NPEPL1 (Probable aminopeptidase NPEPL1) in Macaca mulatta [H9EU73]

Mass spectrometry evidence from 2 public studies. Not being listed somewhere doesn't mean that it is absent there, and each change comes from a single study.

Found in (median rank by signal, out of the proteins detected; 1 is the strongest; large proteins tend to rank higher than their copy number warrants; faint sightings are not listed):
seminal plasma; no. 780 of 1600 (1 study)
skeletal muscle; no. 1200 of 2000 (1 study)
kidney; no. 3200 of 5900 (1 study)
adrenal gland; no. 3500 of 7100 (1 study)